== Homo sapiens TRAF4 (TNF receptor-associated factor 4) ==

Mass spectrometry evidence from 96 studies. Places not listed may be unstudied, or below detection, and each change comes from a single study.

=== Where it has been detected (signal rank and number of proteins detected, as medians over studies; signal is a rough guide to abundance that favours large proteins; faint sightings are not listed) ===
- adrenal gland: #460 of 6300 (1 study)
- NCI-H660 cells: #2600 of 9500 (1 study)
- RC-K8 cells: #2600 of 7800 (1 study)
- K029A cells: #2400 of 6600 (1 study)
- hepatocytes: #2200 of 4500 (3 studies, 2000 to 2200)
- LNCaP cells: #2900 of 7600 (2 studies, 1600 to 4300)
- nasal epithelium ALI culture (Homo sapiens with Severe acute respiratory syndrome coronavirus 2): #2600 of 4300 (1 study)
- HEL cells: #2900 of 5500 (1 study)
- jejunal enterocytes: #3200 of 6200 (1 study)
- nasal epithelium ALI culture: #2700 of 4300 (1 study)
- HPAC cells: #3200 of 6100 (1 study)
- cancer cell lines: #3600 of 6900 (2 studies, 3500 to 3700)
- Huh7 cells: #4100 of 8700 (4 studies, 3200 to 5200)
- JeKo-1 cells: #3300 of 5500 (1 study)
- jejunal mucosa: #3600 of 6400 (1 study)
- OVCAR-3 cells: #3900 of 7300 (1 study)
- MDA-MB-468 cells: #4800 of 11000 (1 study)
- Huh7 cells (Homo sapiens with MERS coronavirus): #3900 of 6900 (1 study)
- 22Rv1 cells: #4000 of 7300 (1 study)
- LS180 cells: #4900 of 11000 (1 study)
- iPSC-derived neurons: #4300 of 8100 (3 studies, 3700 to 5400)
- MCF7 cells: #4200 of 7800 (3 studies, 4000 to 4700)
- K562 cells: #4100 of 7300 (7 studies, 3400 to 5700)
- NCI-H292 cells: #3800 of 6000 (1 study)
- HEK293 cells: #4700 of 9300 (2 studies, 4400 to 5100)
- low-grade serous ovarian carcinoma cell lines: #3700 of 5500 (1 study)
- MCF7 and T47D cells: #4300 of 7400 (1 study)
- Huh7 cells (Homo sapiens with SARS coronavirus): #4000 of 6500 (1 study)
- BT-20 cells: #4600 of 8100 (1 study)
- Ramos cells: #4200 of 6700 (2 studies)
- MEL202 R625G-DEG cells: #4600 of 7900 (1 study)
- embryoid bodies: #5100 of 9500 (1 study)
- D283 Med cells: #5100 of 9600 (1 study)
- Huh7 cells (Homo sapiens with Severe acute respiratory syndrome coronavirus 2): #4000 of 5900 (2 studies, 2800 to 5200)
- 1321N1 cells: #5500 of 11000 (1 study)
- HepG2 cells: #4700 of 7800 (1 study)
- embryonic stem cells: #4900 of 8400 (2 studies, 4300 to 5400)
- OCI-Ly1 cells: #4800 of 7900 (1 study)
- LNCaP AI cells: #4500 of 6700 (1 study)
- iPSC-derived cardiomyocytes: #5800 of 11000 (1 study)
- SK-MEL-28 cells: #5700 of 11000 (1 study)
- trophectoderm-like cells: #5200 of 8600 (1 study)
- Merkel cell carcinoma xenograft tumor (Homo sapiens with Mus musculus): #5800 of 11000 (1 study)
- HCT116 cells: #5400 of 9300 (2 studies, 5300 to 5400)
- NALM-6 cells: #5100 of 8100 (1 study)
- OV231 cells: #4800 of 7200 (1 study)
- NCI-H1568 cells: #4800 of 7200 (1 study)
- mesenchymal stem cells: #4700 of 6800 (1 study)
- induced pluripotent stem cells: #5200 of 8000 (7 studies, 3900 to 6200)
- SNU-C5 cells (Homo sapiens with Escherichia coli): #5700 of 9100 (1 study)
- CD4+ T cells: #5300 of 7700 (1 study)
- HaCaT cells: #5600 of 8400 (1 study)
- SNU-C5 cells: #5400 of 8000 (1 study)
- HMC3 cells: #5700 of 8200 (1 study)
- PC-3 cells: #6000 of 9000 (1 study)
- JJN-3 cells: #5900 of 8400 (1 study)

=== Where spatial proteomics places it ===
- nucleus: U2OS cells
- cytosol, including cytoskeleton: U251 cells
- plasma membrane: HEK293 cells

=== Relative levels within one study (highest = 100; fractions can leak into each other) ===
- endometrium cancer cell lines 100, biliary tract cancer cell lines 80, prostate cancer cell lines 66, breast cancer cell lines 65, down to pleura cancer cell lines 16
- HCC1419 cells 100, T47D cells 43, BT-20 cells 40, CAL-51 cells 39, down to MDA-MB-157 cells 24
- SUM185PE cells 100, MDA-MB-453 cells 98, HCC1937 cells 66, MDA-MB-468 cells 61, down to BT-549 cells 32
- COG-LL-356h cells 100, CCRF-SB cells 76, MN-60 cells 71, Jurkat cells 60, down to COG-LL-355h cells 22
- induced pluripotent stem cells 100, iPSC-derived endothelial cells 14
- HPAC cells 100, AsPC-1 cells 3, SW1990 cells 2

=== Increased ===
- influenza A virus infection (18 h) vs mock, in human A549 cells: 2.6× (n=3)
- EBV infection (2 days) vs uninfected, in primary B cells isolated from human peripheral blood and cultured: 1.8× (n=3)
- EBV infection (4 days) vs uninfected, in primary B cells isolated from human peripheral blood and cultured: 2.2× (n=3)
- EBV infection (7 days) vs uninfected, in primary B cells isolated from human peripheral blood and cultured: 1.8× (n=3)
- EBV infection (14 days) vs uninfected, in primary B cells isolated from human peripheral blood and cultured: 1.8× (n=3)
- EBV infection (28 days) vs uninfected, in primary B cells isolated from human peripheral blood and cultured: 1.7× (n=3)
- Torin plus ATR inhibitor vs Torin alone, in cultured human cells (FamC set): 1.6× (n=4)
- Torin plus ATR inhibitor vs Torin alone, in cultured human cells (FamB set): 1.6× (n=4)
- embryoid body differentiation vs undifferentiated stem cells, in embryoid bodies differentiated from human HS980 embryonic stem cells vs human HS980 embryonic stem cells: 1.6× (n=3)
- iPSC 201B7 vs parental dermal fibroblasts, in human induced pluripotent stem cells 201B7 vs human dermal fibroblasts HDF1388 in culture: quantified only in iPSC (n=3)
- day 7 of differentiation vs day 0 iPSCs, in human Ff-I01 iPSCs differentiated into hepatocyte-like cells in 2D culture: 2.3× (n=3)
- day 9 of differentiation vs day 0 iPSCs, in human Ff-I01 iPSCs differentiated into hepatocyte-like cells in 2D culture: 2× (n=3)
- day 11 of differentiation vs day 0 iPSCs, in human Ff-I01 iPSCs differentiated into hepatocyte-like cells in 2D culture: 1.6× (n=3)
- day 13 of differentiation vs day 0 iPSCs, in human Ff-I01 iPSCs differentiated into hepatocyte-like cells in 2D culture: 2× (n=3); this study has 2 more such comparisons
- differentiation day 1 (24 h) vs proliferating myoblasts (day -1), in immortalized human KM155C25 skeletal muscle satellite cells: 1.3× (n=3)
- differentiation day 2 (48 h) vs proliferating myoblasts (day -1), in immortalized human KM155C25 skeletal muscle satellite cells: 1.6× (n=3)
- differentiation day 3 (72 h) vs proliferating myoblasts (day -1), in immortalized human KM155C25 skeletal muscle satellite cells: 2× (n=3)
- differentiation day 4 (96 h) vs proliferating myoblasts (day -1), in immortalized human KM155C25 skeletal muscle satellite cells: 1.8× (n=3)
- stimulation (anti-CD3/CD28, IL-12, IL-18, 18 h) vs IL-2 only, in IL-2 expanded human MAIT cells isolated from blood and cultured: 2.1× (n=4)
- STARD7 shRNA knockdown vs control shRNA, in human MCF7 breast cancer cells: 1.9× (n=3)

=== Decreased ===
- Torin vs DMSO, in cultured human cells (FamC set): 1.3× (n=4)
- FBL knockdown vs scrambled control, 96 h, in cultured human cells: 1.4× (n=3)
- 5 µM FRB44 vs untreated, in patient-derived GNS166 glioma stem cells cultured as adherent neural stem cell cultures: 1.8× (n=4)
- DMAG-17 (3 days) vs untreated, in proliferative early-passage human IMR90 lung fibroblasts: 1.9× (n=3)
- day 7 of neuronal induction vs undifferentiated iPSCs, in human iPSC-derived cells carrying doxycycline-inducible NGN2, cultured feeder-free: 2.9× (n=3)
- day 14 of neuronal induction vs undifferentiated iPSCs, in human iPSC-derived cells carrying doxycycline-inducible NGN2, cultured feeder-free: 2.7× (n=3)
- iPSC-derived endothelial cells (day 21) vs undifferentiated iPSCs, in human iPSC-derived endothelial cells vs human induced pluripotent stem cells: 6.4× (n=3)
- passage 0 vs day 17 of differentiation, in human induced pluripotent stem cells differentiated into keratinocytes in culture: 1.6× (n=5)
- chronic BRAF-inhibitor resistant vs parental, both DMSO-treated, in human K029A melanoma cells: 1.6× (n=3)
- DOT1L inhibitor plus EZH2 inhibitor vs DMSO, in human OCI-Ly18 diffuse large B cell lymphoma cells: 1.6× (n=4)
- day 59 duct-like organoids vs day 13 pancreatic progenitors, in pancreatic cells differentiated in vitro from human embryonic stem cell line HUES8: 1.5× (n=3)
- day 3 vs day 0 of neuronal induction, 2D culture, in human ReNcell neural stem cells differentiated into neurons: 2× (n=2)
- day 8 vs day 0 of neuronal induction, 2D culture, in human ReNcell neural stem cells differentiated into neurons: 1.7× (n=2)
- day 18 vs day 0 of neuronal induction, 2D culture, in human ReNcell neural stem cells differentiated into neurons: 1.4× (n=2)
- day 3 vs day 0 of neuronal induction, 3D culture, in human ReNcell neural stem cells differentiated into neurons: 2.7× (n=2); this study has 2 more such comparisons

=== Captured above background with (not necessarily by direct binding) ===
- TRIM25-R54P vs no TRIM25 (knockout), 32 h after Sindbis virus infection, in TRIM25 co-immunoprecipitations from TRIM25-knockout human 293T cells with doxycycline-inducible TRIM25: 2.7× (n=3)
- IL-12alpha co-IP vs empty vector, both UV-irradiated, in co-immunoprecipitates from transfected human cells: 3.3× (n=3)
- IL-23alpha co-IP vs empty vector, both UV-irradiated, in co-immunoprecipitates from transfected human cells: 2.6× (n=3)
- SpCas9-Flag pull-down vs negative control pull-down, in anti-FLAG pull-downs from human DU145 cells: 5.2× (n=3)
- ADAR1 p110 wild-type bait vs GFP control bait, no interferon, in tagged-bait pull-downs from human Flp-In T-REx 293 cells: quantified only in p110 WT untreated (n=3)
- FLAG-YAP S127A pull-down vs GFP control pull-down, in anti-FLAG pull-downs from human umbilical vein endothelial cells (HUVECs) transduced with adenovirus: 2.7× (n=3)
- anti-BOLL pull-down vs IgG control pull-down, in immunoprecipitates from oocyte-like cells differentiated from human H9 embryonic stem cells with BMP4 and BOLL overexpression: 4.8× (n=2)
- StcE E447D pull-down vs unenriched lysate, in StcE E447D mucin pull-downs from human SK-BR-3 breast cancer cell lysate vs human SK-BR-3 breast cancer cell lysate: 11× (n=3)

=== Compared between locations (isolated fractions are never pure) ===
- hepatic stellate cells vs hepatocytes, in Homo sapiens: quantified only in Hepatocytes (n=3)
- HUVECs vs iPSCs, in Homo sapiens: quantified only in iPSC (n=3)
- liver sinusoidal endothelial cells vs hepatocytes, in Homo sapiens: quantified only in Hepatocytes (n=3)

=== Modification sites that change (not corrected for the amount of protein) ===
- S426 phosphorylation (Q9BUZ4): 10% serum (10 min) vs untreated, in human cardiac myocytes (HCM) in culture: 2.2× higher (n=4)
- S426 phosphorylation (Q9BUZ4): DYRK1B-SFB overexpression (doxycycline, 36 h) vs DYRK1B control line, in human RPE1 epithelial cells: 2.2× lower (n=2)
- S426 phosphorylation (Q9BUZ4): SCF (8 min) vs untreated, in human skin-derived mast cells cultured from skin: 2× higher (n=3)
- S426 phosphorylation (Q9BUZ4): SCF (30 min) vs untreated, in human skin-derived mast cells cultured from skin: 2× higher (n=3)
- S426 phosphorylation (Q9BUZ4): SCF (8 min) vs untreated, in human skin-derived mast cells cultured from foreskin tissue: 2× higher (n=3)
- S426 phosphorylation (Q9BUZ4): SCF (30 min) vs untreated, in human skin-derived mast cells cultured from foreskin tissue: 2× higher (n=3)
- S426 phosphorylation (Q9BUZ4): MRTX1257 (24 h) vs DMSO, in human SW837 colorectal cancer cells: 1.4× higher (n=4)
- S426 phosphorylation (Q9BUZ4): MRTX1257 (72 h) vs DMSO, in human SW837 colorectal cancer cells: 1.4× higher (n=4)
- Y166 tyrosine phosphorylation (Q9BUZ4): 3-IB-PP1 (120 min) vs DMSO, in human TMD8 B-cell lymphoma cells expressing analog-sensitive CSK-T266G: 2.5× higher (n=2)
- Y166 tyrosine phosphorylation (Q9BUZ4): CSK inhibitor (120 min) vs DMSO, in human TMD8 B-cell lymphoma cells: 4.1× higher (n=3)
- Y63 phosphotyrosine (Q9BUZ4): pirtobrutinib vs DMSO in wild-type BTK cells, in human TMD8 lymphoma cells expressing BTK: 1.7× higher (n=2)
- Y63 phosphotyrosine (Q9BUZ4): pirtobrutinib vs DMSO in BTK L528W cells, in human TMD8 lymphoma cells expressing BTK: 1.4× higher (n=3)